**Enriched large versus small extracellular vesicles from non-demented human prefrontal cortex after collagenase dissociation**

Vesicles were released from pooled frozen prefrontal cortex of non-demented donors by collagenase type 3 digestion. Size-exclusion chromatography and ultracentrifugation then split them into a fraction enriched in large vesicles (over 150 nm) and one enriched in small vesicles (150 nm or less). Equal numbers of particles from each fraction were analysed, so differences reflect the protein content per particle of each fraction.

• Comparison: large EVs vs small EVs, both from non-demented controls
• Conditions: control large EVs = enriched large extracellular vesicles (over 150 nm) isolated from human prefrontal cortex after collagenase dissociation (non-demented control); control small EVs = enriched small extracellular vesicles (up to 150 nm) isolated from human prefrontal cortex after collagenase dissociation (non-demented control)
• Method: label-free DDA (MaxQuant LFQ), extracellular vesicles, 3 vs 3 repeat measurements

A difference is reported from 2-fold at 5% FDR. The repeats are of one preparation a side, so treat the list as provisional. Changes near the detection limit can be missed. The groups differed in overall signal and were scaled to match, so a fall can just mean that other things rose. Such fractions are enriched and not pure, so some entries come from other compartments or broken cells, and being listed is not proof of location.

Of 505 proteins tested, 120 were higher and 142 lower in “control large EVs” than in “control small EVs”.

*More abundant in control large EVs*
Hexokinase-1 (HK1): 68×, 3/3 agree; Calcium/calmodulin-dependent protein kinase type II subunit alpha (CAMK2A): 41×, 3/3 agree; ATP synthase F(1) complex subunit alpha, mitochondrial (ATP5F1A): 29×, 3/3 agree; Puromycin-sensitive aminopeptidase (NPEPPS): 27×, 3/3 agree; ATP-dependent 6-phosphofructokinase, muscle type (PFKM): 17×, 3/3 agree; Protein phosphatase 3 catalytic subunit alpha (PPP3CA): 17×, 3/3 agree; Heat shock protein 105 kDa (HSPH1): 17×, 3/3 agree; Dihydropyrimidinase-related protein 1 (CRMP1): 16×, 3/3 agree; Synapsin-1 (SYN1): 16×, 3/3 agree; Endoplasmin (HSP90B1): 13×, 3/3 agree; Dihydropteridine reductase (QDPR): 13×, 3/3 agree; Phosphoglucomutase-1 (PGM1): 12×, 3/3 agree; N(G),N(G)-dimethylarginine dimethylaminohydrolase 1 (DDAH1): 12×, 3/3 agree; Dihydropyrimidinase-related protein 3 (DPYSL3): 12×, 3/3 agree; Aspartate aminotransferase, mitochondrial (GOT2): 12×, 3/3 agree; Ubiquitin-like modifier-activating enzyme 1 (UBA1): 12×, 3/3 agree; Glycogen phosphorylase, brain form (PYGB): 11×, 3/3 agree; NAD(P) transhydrogenase, mitochondrial (NNT): 11×, 3/3 agree; Malate dehydrogenase, mitochondrial (MDH2): 11×, 3/3 agree; Mitogen-activated protein kinase 1 (MAPK1): 10×, 3/3 agree; Heat shock 70 kDa protein 4 (HSPA4): 10×, 3/3 agree; Heat shock 70 kDa protein 12A (HSPA12A): 9.6×, 3/3 agree; Adenosylhomocysteinase (AHCY): 9.5×, 3/3 agree; 4-aminobutyrate aminotransferase, mitochondrial (ABAT): 8.9×, 3/3 agree; Vesicle-fusing ATPase (NSF): 8.6×, 3/3 agree; Aldehyde dehydrogenase, mitochondrial (ALDH2): 8.5×, 3/3 agree; Glucose-6-phosphate isomerase (GPI): 7.6×, 3/3 agree; Phosphoserine aminotransferase (PSAT1): 7.3×, 3/3 agree.
ATP synthase F(1) complex subunit beta, mitochondrial (ATP5F1B): 7.3×, 3/3 agree; Cytochrome c oxidase subunit 4 isoform 1, mitochondrial (COX4I1): 6.8×, 3/3 agree; Glutathione S-transferase Mu 3 (GSTM3): 6.6×, 3/3 agree; Methanethiol oxidase (SELENBP1): 6.6×, 3/3 agree; ATP-dependent translocase ABCB1 (ABCB1): 6.4×, 3/3 agree; Moesin (MSN): 6×, 3/3 agree; Glutathione S-transferase P (GSTP1): 5.9×, 3/3 agree; Cytochrome b-c1 complex subunit 1, mitochondrial (UQCRC1): 5.8×, 3/3 agree; ADP/ATP translocase 3 (SLC25A6): 5.7×, 3/3 agree; Flotillin-1 (FLOT1): 5.5×, 3/3 agree; S-adenosylhomocysteine hydrolase-like protein 1 (AHCYL1): 5.4×, 3/3 agree; Cytosolic non-specific dipeptidase (CNDP2): 5.3×, 3/3 agree; Plectin (PLEC): 5.1×, 3/3 agree; Coronin-1A (CORO1A): 5×, 3/3 agree; 4-trimethylaminobutyraldehyde dehydrogenase (ALDH9A1): 5×, 3/3 agree; Rab GDP dissociation inhibitor beta (GDI2): 4.8×, 3/3 agree; Hypoxanthine-guanine phosphoribosyltransferase (HPRT1): 4.7×, 3/3 agree; ATP-dependent 6-phosphofructokinase, platelet type (PFKP): 4.7×, 3/3 agree; Ketimine reductase mu-crystallin (CRYM): 4.4×, 3/3 agree; 6-phosphogluconate dehydrogenase, decarboxylating (PGD): 4.3×, 3/3 agree; Electrogenic sodium bicarbonate cotransporter 1 (SLC4A4): 4.2×, 3/3 agree; Hippocalcin-like protein 1 (HPCAL1): 4.2×, 3/3 agree; F-box only protein 2 (FBXO2): 3.9×, 3/3 agree; Hemoglobin subunit beta (HBB): 3.9×, 3/3 agree; Neural cell adhesion molecule L1 (L1CAM): 3.8×, 3/3 agree; Calreticulin (CALR): 3.8×, 3/3 agree; Alpha-aminoadipic semialdehyde dehydrogenase (ALDH7A1): 3.7×, 3/3 agree; Aconitate hydratase, mitochondrial (ACO2): 3.7×, 3/3 agree.
Carbonyl reductase [NADPH] 1 (CBR1): 3.7×, 3/3 agree; Intercellular adhesion molecule 5 (ICAM5): 3.7×, 3/3 agree; Flotillin-2 (FLOT2): 3.7×, 3/3 agree; Malate dehydrogenase, cytoplasmic (MDH1): 3.6×, 3/3 agree; Cytochrome c oxidase subunit 2 (MT-CO2): 3.6×, 3/3 agree; Alpha-1-antitrypsin (SERPINA1): 3.5×, 3/3 agree; Ubiquitin carboxyl-terminal hydrolase isozyme L1 (UCHL1): 3.5×, 3/3 agree; Guanine deaminase (GDA): 3.5×, 3/3 agree; Band 3 anion transport protein (SLC4A1): 3.5×, 3/3 agree; L-lactate dehydrogenase B chain (LDHB): 3.4×, 3/3 agree; T-complex protein 1 subunit gamma (CCT3): 3.3×, 3/3 agree; Dynamin-1 (DNM1): 3.3×, 3/3 agree; Contactin-associated protein 1 (CNTNAP1): 3.3×, 3/3 agree; Fascin (FSCN1): 3.2×, 3/3 agree; Rho GDP-dissociation inhibitor 1 (ARHGDIA): 3.1×, 3/3 agree; Carbonic anhydrase 2 (CA2): 3.1×, 3/3 agree; Rab GDP dissociation inhibitor alpha (GDI1): 3.1×, 3/3 agree; Metabotropic glutamate receptor 3 (GRM3): 3.1×, 3/3 agree; Creatine kinase B-type (CKB): 3×, 3/3 agree; Peptidyl-prolyl cis-trans isomerase A (PPIA): 3×, 3/3 agree; Serine/threonine-protein phosphatase 2A 65 kDa regulatory subunit A alpha isoform (PPP2R1A): 2.9×, 3/3 agree; Isocitrate dehydrogenase [NADP], mitochondrial (IDH2): 2.9×, 3/3 agree; Serine/threonine-protein phosphatase 2A catalytic subunit alpha isoform (PPP2CA/PPP2CB): 2.9×, 3/3 agree; ATP synthase peripheral stalk subunit b, mitochondrial (ATP5PB): 2.9×, 3/3 agree; Carbonic anhydrase 4 (CA4): 2.8×, 3/3 agree; Parkinson disease protein 7 (PARK7): 2.8×, 3/3 agree; Thy-1 membrane glycoprotein (THY1): 2.8×, 3/3 agree; 14-3-3 protein eta (YWHAH): 2.8×, 3/3 agree.
Sodium/calcium exchanger 2 (SLC8A2): 2.8×, 3/3 agree; Transketolase (TKT): 2.7×, 3/3 agree; Protein disulfide-isomerase A6 (PDIA6): 2.6×, 3/3 agree; L-lactate dehydrogenase A chain (LDHA): 2.6×, 3/3 agree; Glutamate dehydrogenase 1, mitochondrial (GLUD1/GLUD2): 2.5×, 3/3 agree; ADP-ribosylation factor 1 (ARF1/ARF3): 2.5×, 3/3 agree; Band 4.1-like protein 3 (EPB41L3): 2.5×, 3/3 agree; Disintegrin and metalloproteinase domain-containing protein 22 (ADAM22): 2.5×, 3/3 agree; Triosephosphate isomerase (TPI1): 2.5×, 3/3 agree; Dihydropyrimidinase-related protein 2 (DPYSL2): 2.5×, 3/3 agree; F-actin-capping protein subunit beta (CAPZB): 2.5×, 3/3 agree; Phosphoglycerate mutase 1 (PGAM1): 2.5×, 3/3 agree; 60 kDa heat shock protein, mitochondrial (HSPD1): 2.4×, 3/3 agree; Gamma-enolase (ENO2): 2.4×, 3/3 agree; Glutathione S-transferase Mu 2 (GSTM2): 2.3×, 3/3 agree; Cell adhesion molecule 2 (CADM2): 2.3×, 3/3 agree; Glyceraldehyde-3-phosphate dehydrogenase (GAPDH): 2.3×, 3/3 agree; Nucleoside diphosphate kinase B (NME2/NME2P1): 2.3×, 3/3 agree; Receptor-type tyrosine-protein phosphatase zeta (PTPRZ1): 2.3×, 3/3 agree; Galectin-1 (LGALS1): 2.3×, 3/3 agree; 14-3-3 protein zeta/delta (YWHAZ): 2.2×, 3/3 agree; 14-3-3 protein theta (YWHAQ): 2.2×, 3/3 agree; Gap junction alpha-1 protein (GJA1): 2.2×, 3/3 agree; Endoplasmic reticulum chaperone BiP (HSPA5): 2.2×, 3/3 agree; Peroxiredoxin-6 (PRDX6): 2.2×, 3/3 agree; Neutral amino acid transporter A (SLC1A4): 2.2×, 3/3 agree; Glutathione S-transferase omega-1 (GSTO1): 2.2×, 3/3 agree; Aspartate aminotransferase, cytoplasmic (GOT1): 2.1×, 3/3 agree.
Tubulin beta-4B chain (TUBB4B): 2.1×, 3/3 agree; CD59 glycoprotein (CD59): 2.1×, 3/3 agree; Pyruvate kinase PKM (PKM): 2.1×, 3/3 agree; 14-3-3 protein epsilon (YWHAE): 2×, 3/3 agree; S-phase kinase-associated protein 1 (SKP1): 2×, 3/3 agree; Neural cell adhesion molecule 2 (NCAM2): 2×, 3/3 agree; Heat shock protein HSP 90-beta (HSP90AB1): 2×, 3/3 agree; Glutathione S-transferase LANCL1 (LANCL1): 2×, 3/3 agree.

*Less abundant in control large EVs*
Aggrecan core protein (ACAN): 220×, 3/3 agree; Collagen alpha-3(VI) chain (COL6A3): 190×, 3/3 agree; Clathrin light chain A (CLTA): 100×, 3/3 agree; Large ribosomal subunit protein uL1 (RPL10A): 75×, 3/3 agree; Hyaluronan and proteoglycan link protein 4 (HAPLN4): 65×, 3/3 agree; Neurocan core protein (NCAN): 59×, 3/3 agree; Hyaluronan and proteoglycan link protein 2 (HAPLN2): 55×, 3/3 agree; Early endosome antigen 1 (EEA1): 54×, 3/3 agree; Versican core protein (VCAN): 54×, 3/3 agree; Histone H2B type 1-L (H2BC13/H2BC14/H2BC15/…): 51×, 3/3 agree; Histone H4 (H4C1): 46×, 3/3 agree; Hyaluronan and proteoglycan link protein 1 (HAPLN1): 40×, 3/3 agree; Large ribosomal subunit protein eL6 (RPL6): 36×, 3/3 agree; Large ribosomal subunit protein uL4 (RPL4): 32×, 3/3 agree; Large ribosomal subunit protein eL18 (RPL18): 24×, 3/3 agree; Large ribosomal subunit protein uL30 (RPL7): 24×, 3/3 agree; Large ribosomal subunit protein eL27 (RPL27): 22×, 3/3 agree; Large ribosomal subunit protein uL13 (RPL13A/RPL13AP3): 17×, 2/2 agree; Clathrin heavy chain 1 (CLTC): 17×, 3/3 agree; Large ribosomal subunit protein eL30 (RPL30): 13×, 2/2 agree; Probable proton-coupled zinc antiporter SLC30A3 (SLC30A3): 12×, 3/3 agree; Synaptogyrin-3 (SYNGR3): 11×, 3/3 agree; Large ribosomal subunit protein eL8 (RPL7A): 9.8×, 2/2 agree; V-type proton ATPase subunit G 2 (ATP6V1G2): 8.5×, 3/3 agree; Tenascin (TNC): 8.4×, 3/3 agree; Desmoplakin (DSP): 8.3×, 3/3 agree; Synaptogyrin-1 (SYNGR1): 8.2×, 3/3 agree; Myosin light polypeptide 6 (MYL6): 8×, 3/3 agree.
Secretory carrier-associated membrane protein 5 (SCAMP5): 7.6×, 3/3 agree; Large ribosomal subunit protein eL13 (RPL13): 7.5×, 2/2 agree; Apolipoprotein D (APOD): 7.4×, 3/3 agree; Myosin regulatory light chain 12A (MYL12A/MYL12B/MYL9): 7.1×, 3/3 agree; Actin-related protein 2/3 complex subunit 2 (ARPC2): 7.1×, 3/3 agree; B-cell receptor-associated protein 31 (BCAP31): 6.9×, 3/3 agree; Reticulon-4 (RTN4): 6.9×, 3/3 agree; Synaptophysin (SYP): 6.9×, 3/3 agree; X-ray repair cross-complementing protein 6 (XRCC6): 6.6×, 3/3 agree; Receptor expression-enhancing protein 5 (REEP5): 6.5×, 3/3 agree; Na(+)/H(+) exchange regulatory cofactor NHE-RF1 (NHERF1): 6.5×, 3/3 agree; Galectin-3-binding protein (LGALS3BP): 6.5×, 3/3 agree; Actin-related protein 3 (ACTR3): 6.3×, 3/3 agree; Actin-related protein 3B (ACTR3B): 6.2×, 3/3 agree; Reticulon-3 (RTN3): 5.9×, 3/3 agree; V-type proton ATPase subunit E 1 (ATP6V1E1): 5.9×, 3/3 agree; Reticulon-1 (RTN1): 5.8×, 3/3 agree; Brevican core protein (BCAN): 5.8×, 3/3 agree; Unconventional myosin-Va (MYO5A): 5.7×, 3/3 agree; Vesicular glutamate transporter 1 (SLC17A7): 5.5×, 3/3 agree; Spectrin alpha chain, non-erythrocytic 1 (SPTAN1): 5.4×, 3/3 agree; Junction plakoglobin (JUP): 5.4×, 3/3 agree; Actin-related protein 2/3 complex subunit 3 (ARPC3): 5.3×, 3/3 agree; Synaptic vesicle glycoprotein 2B (SV2B): 5.3×, 3/3 agree; Synaptoporin (SYNPR): 5.2×, 3/3 agree; Synaptic vesicle glycoprotein 2A (SV2A): 5.2×, 3/3 agree; Annexin A11 (ANXA11): 5.1×, 3/3 agree; Fatty acid-binding protein 5 (FABP5): 5.1×, 3/3 agree.
PRA1 family protein 2 (PRAF2): 5.1×, 3/3 agree; Arginase-1 (ARG1): 5×, 3/3 agree; CD82 antigen (CD82): 4.8×, 3/3 agree; Atlastin-1 (ATL1): 4.8×, 3/3 agree; Epoxide hydrolase 1 (EPHX1): 4.7×, 3/3 agree; Vesicle-associated membrane protein-associated protein A (VAPA): 4.6×, 3/3 agree; Actin, cytoplasmic 2 (ACTG1): 4.5×, 3/3 agree; Ribose-phosphate pyrophosphokinase 1 (PRPS1): 4.4×, 3/3 agree; Membrane-associated progesterone receptor component 1 (PGRMC1): 4.4×, 3/3 agree; Large ribosomal subunit protein uL16 (RPL10): 4.3×, 2/2 agree; Spectrin beta chain, non-erythrocytic 1 (SPTBN1): 4.3×, 3/3 agree; Small ribosomal subunit protein eS8 (RPS8): 4.1×, 3/3 agree; Cell cycle control protein 50A (TMEM30A): 4×, 3/3 agree; Ras-related protein Rab-5B (RAB5B): 4×, 3/3 agree; Myosin-9 (MYH9): 4×, 3/3 agree; Actin-related protein 2 (ACTR2): 4×, 3/3 agree; V-type proton ATPase subunit d 1 (ATP6V0D1): 3.9×, 3/3 agree; CD81 antigen (CD81): 3.9×, 3/3 agree; Actin-related protein 2/3 complex subunit 4 (ARPC4): 3.8×, 3/3 agree; Gelsolin (GSN): 3.8×, 3/3 agree; V-type proton ATPase subunit C 1 (ATP6V1C1): 3.7×, 3/3 agree; Apolipoprotein E (APOE): 3.7×, 3/3 agree; Actin-related protein 2/3 complex subunit 5-like protein (ARPC5L): 3.7×, 2/2 agree; Sorcin (SRI): 3.7×, 3/3 agree; Phospholipid-transporting ATPase IA (ATP8A1): 3.7×, 3/3 agree; Protein S100-A9 (S100A9): 3.6×, 3/3 agree; Fibrinogen gamma chain (FGG): 3.5×, 3/3 agree; V-type proton ATPase 116 kDa subunit a 1 (ATP6V0A1): 3.5×, 3/3 agree.
Complement C4-B (C4B/C4A): 3.5×, 3/3 agree; Annexin A7 (ANXA7): 3.4×, 3/3 agree; Prostaglandin-H2 D-isomerase (PTGDS): 3.4×, 3/3 agree; Small ribosomal subunit protein uS4 (RPS9): 3.3×, 3/3 agree; Sodium-dependent neutral amino acid transporter SLC6A17 (SLC6A17): 3.3×, 3/3 agree; CD9 antigen (CD9): 3.3×, 3/3 agree; Actin, alpha cardiac muscle 1 (ACTC1/ACTA1/ACTA2/…): 3.2×, 3/3 agree; Vesicular inhibitory amino acid transporter (SLC32A1): 3.2×, 3/3 agree; Protein S100-A8 (S100A8): 3.1×, 3/3 agree; Proteasome subunit alpha type-5 (PSMA5): 3×, 3/3 agree; V-type proton ATPase subunit B, brain isoform (ATP6V1B2): 3×, 3/3 agree; Programmed cell death protein 6 (PDCD6): 3×, 3/3 agree; CD99 antigen-like protein 2 (CD99L2): 2.9×, 2/2 agree; Actin-related protein 2/3 complex subunit 1A (ARPC1A): 2.9×, 3/3 agree; Tripeptidyl-peptidase 2 (TPP2): 2.9×, 3/3 agree; V-type proton ATPase subunit D (ATP6V1D): 2.9×, 3/3 agree; V-type proton ATPase catalytic subunit A (ATP6V1A): 2.8×, 3/3 agree; Ras-related protein Rab-10 (RAB10): 2.7×, 3/3 agree; V-type proton ATPase subunit H (ATP6V1H): 2.7×, 3/3 agree; DnaJ homolog subfamily C member 5 (DNAJC5): 2.7×, 3/3 agree; V-type proton ATPase subunit S1 (ATP6AP1): 2.7×, 3/3 agree; Vesicle-associated membrane protein 2 (VAMP2/VAMP3): 2.6×, 3/3 agree; Protein S100-A11 (S100A11): 2.6×, 3/3 agree; Proteasome subunit beta type-2 (PSMB2): 2.6×, 2/2 agree; Clusterin (CLU): 2.5×, 3/3 agree; Retinol dehydrogenase 11 (RDH11): 2.5×, 3/3 agree; Endonuclease domain-containing 1 protein (ENDOD1): 2.5×, 3/3 agree; Neuronal membrane glycoprotein M6-a (GPM6A): 2.4×, 3/3 agree.
Tenascin-R (TNR): 2.4×, 3/3 agree; Myosin-10 (MYH10): 2.4×, 3/3 agree; Pre-B-cell leukemia transcription factor-interacting protein 1 (PBXIP1): 2.3×, 3/3 agree; Neuronal membrane glycoprotein M6-b (GPM6B): 2.3×, 3/3 agree; Catalase (CAT): 2.3×, 3/3 agree; Apolipoprotein A-I (APOA1): 2.2×, 3/3 agree; Tissue factor (F3): 2.2×, 3/3 agree; Proteasome subunit alpha type-4 (PSMA4): 2.1×, 3/3 agree; Plasma membrane ascorbate-dependent reductase CYBRD1 (CYBRD1): 2.1×, 3/3 agree; Immunoglobulin heavy constant alpha 1 (IGHA1): 2.1×, 3/3 agree; Proteasome subunit beta type-1 (PSMB1): 2.1×, 3/3 agree; Auxilin (DNAJC6): 2.1×, 3/3 agree; Annexin A4 (ANXA4): 2×, 3/3 agree; P2Y purinoceptor 12 (P2RY12): 2×, 3/3 agree.

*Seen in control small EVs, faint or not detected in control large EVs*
Collagen alpha-2(IV) chain (COL4A2): 3/3 replicates; Laminin subunit beta-2 (LAMB2): 3/3 replicates; Tubulointerstitial nephritis antigen-like (TINAGL1): 3/3 replicates; Laminin subunit gamma-1 (LAMC1): 3/3 replicates; Clathrin light chain B (CLTB): 3/3 replicates; Laminin subunit alpha-5 (LAMA5): 3/3 replicates; Collagen alpha-2(VI) chain (COL6A2): 3/3 replicates; Large ribosomal subunit protein uL11 (RPL12): 3/3 replicates; Agrin (AGRN): 3/3 replicates; Large ribosomal subunit protein eL36 (RPL36): 3/3 replicates.
Laminin subunit alpha-2 (LAMA2): 3/3 replicates; Large ribosomal subunit protein uL2 (RPL8): 3/3 replicates; Zinc-alpha-2-glycoprotein (AZGP1): 3/3 replicates; Nidogen-1 (NID1): 3/3 replicates; Fibrillin-1 (FBN1): 3/3 replicates; Immunoglobulin lambda constant 3 (IGLC3/IGLC2/IGLC1/…): 3/3 replicates.

Mitochondrial enzymes (ATP5F1A, MDH2, GOT2, NNT, ALDH2) and glycolytic enzymes (HK1, PFKM, GPI, PGM1) are higher in the large vesicle fraction. The small vesicle fraction is richer in brain extracellular matrix proteoglycans and link proteins, basement membrane laminins and collagen IV, ribosomal proteins and histones, which suggests it also carries matrix material and non-vesicular particles. Both fractions come from the same donor pool, so the replicates are technical.